Metabolites in cultured mouse embryonic stem cells, negative-mode LC-MS

Mouse embryonic stem cells, the pluripotent reference for reprogrammed cells, were scraped in cold PBS, snap-frozen and profiled by untargeted reversed-phase LC-MS on an Orbitrap in negative ion mode. They were analysed alongside induced pluripotent stem cells from young and aged groups.

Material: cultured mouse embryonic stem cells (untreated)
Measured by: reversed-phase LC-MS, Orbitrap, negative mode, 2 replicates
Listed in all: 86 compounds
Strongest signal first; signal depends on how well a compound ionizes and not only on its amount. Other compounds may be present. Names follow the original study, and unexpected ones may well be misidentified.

Hypoxanthine
Xanthine
Glutamic acid
Uracil
Malic acid
Glucose or Fructose
Glyceraldehyde or Lactic acid
Aspartic acid
Inosine
Glutathione
Citric acid
Glutamine
Histidine
N-Acetylmannosamine
Arginine
Threonine or Homoserine
Succinic acid
Methionine
Isocitric acid
Cytidine
Pyroglutamic acid
AMP
Guanosine
Tryptophan
N-Acetylneuraminic acid
Tyrosine
Guanine
Asparagine
Glyceric acid
UMP
Gluconic acid or Gulonolactone
Taurine
CMP
N-Acetylaspartic acid
N-Acetylalanine
N-Acetylhexosamine
Uridine
Creatine
Glucuronic acid or Glucuronolactone or Galacturonic acid
Hexose
Glyceraldehyde
Arachidonic acid
LPE 18:0
Orotic acid
Docosahexaenoic acid
Valine
Sarcosine or beta-Alanine
LPC 18:1
LPE 18:1
ADP
LPE 20:4
LPE 16:0
Isoleucine
LPE P-18:1
4-Hydroxybenzaldehyde
Cysteinylglycine
N-Acetylglutamic acid
Cysteine
Cysteinesulfinic acid
Adenine
Cystathionine
Fumaric acid
S-Adenosylhomocysteine
5-Aminolevulinic acid
4-Methyl-2-oxopentanoic acid
Nicotinamide
Dihydroorotic acid
N-Methylglutamic acid
Pyridoxal
Dihydroxyacetone phosphate
3-Methyladipic acid
Uric acid
Ribose 5-phosphate or Ribulose 5-phosphate
Thymidine monophosphate
dCMP
Proline
N-Acetylaspartylglutamic acid
Deoxycytidine
Pantetheine
Pyridoxine
3-Methyl-2-oxovaleric acid
UDP
3-Hydroxy-3-methylglutaric acid
3-Hydroxydecanoic acid
LPE 22:6
Linoleic acid

The purine catabolites hypoxanthine and xanthine head the list, followed by glutamate, uracil and malate. Glycolytic and TCA-cycle metabolites such as the glyceraldehyde/lactate feature, citrate and succinate are well represented, along with glutathione. Some features, including 'Glucose or Fructose', could not be resolved to a single compound.